## At1g17620 (At1g17620/F11A6_23), Arabidopsis thaliana

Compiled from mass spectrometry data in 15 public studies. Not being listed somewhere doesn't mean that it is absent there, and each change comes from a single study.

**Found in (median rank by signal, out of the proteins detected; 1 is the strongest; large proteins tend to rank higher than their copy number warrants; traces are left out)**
- leaf trichomes	no. 46 of 940 (1 study)
- whole plant	no. 2500 of 4600 (3 studies, 2100 to 3800)
- root	no. 3200 of 7100 (4 studies, 1900 to 4200)
- seed	no. 4900 of 7800 (1 study)

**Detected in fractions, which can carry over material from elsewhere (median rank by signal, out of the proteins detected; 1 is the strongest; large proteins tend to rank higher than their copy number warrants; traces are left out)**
- cultured cells, clathrin-coated vesicles	no. 490 of 3400 (1 study)
- root, plasma membrane	no. 610 of 4800 (1 study)
- seed, polysomes	no. 930 of 5300 (1 study)
- seed, monosomes	no. 1500 of 6300 (1 study)

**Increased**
- seeds of Arabidopsis thaliana accession Cvi-0 vs seeds of Arabidopsis thaliana accession Col-0 | Cvi-0 vs Col-0, imbibed seeds, monosomal fraction | 3.1-fold (n=3)
- seeds of Arabidopsis thaliana accession Cvi-0 vs seeds of Arabidopsis thaliana accession Col-0 | Cvi-0 vs Col-0, imbibed seeds, polysomal fraction | 3.1-fold (n=3)

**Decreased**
- roots of 11-day-old Arabidopsis thaliana seedlings | 10 mM KNO3 vs 1 mM KNO3, in anac mutant | 1.7-fold (n=3)
- seeds of Arabidopsis thaliana accession Col-0 | imbibed (48 h) vs after-ripened seeds, monosomal fraction | 6.6-fold (n=3)
- seeds of Arabidopsis thaliana accession Col-0 | imbibed (48 h) vs freshly harvested seeds, polysomal fraction | 5.5-fold (n=3)
- seeds of Arabidopsis thaliana accession Cvi-0 | imbibed (48 h) vs after-ripened seeds, monosomal fraction | 2-fold (n=3)
- Arabidopsis thaliana plants | carbon starvation vs control with carbon, in atg7 knockout | 2.2-fold (n=4)

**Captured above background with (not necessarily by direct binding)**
- streptavidin pull-downs from roots of Arabidopsis thaliana seedlings fed biotin | CASP1-TurboID vs cytosolic TurboID | quantified only in CASP1-TurboID (n=3)

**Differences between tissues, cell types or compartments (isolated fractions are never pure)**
- Arabidopsis thaliana | purified trichomes vs trichome-depleted leaf | quantified only in Purified trichomes (n=4)

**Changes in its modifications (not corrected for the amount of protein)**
- K11 ubiquitination (K-ε-GG) (AT1G17620): 10-day-old Arabidopsis thaliana seedlings | dexamethasone (10 µM, 6 h, VND7 induction) vs mock, in VND7-VP16-GR line | 4.1-fold higher (n=4)
- K232 ubiquitination (K-ε-GG) (AT1G17620): 10-day-old Arabidopsis thaliana seedlings | dexamethasone (10 µM, 6 h, VND7 induction) vs mock, in VND7-VP16-GR line | 1.8-fold higher (n=4)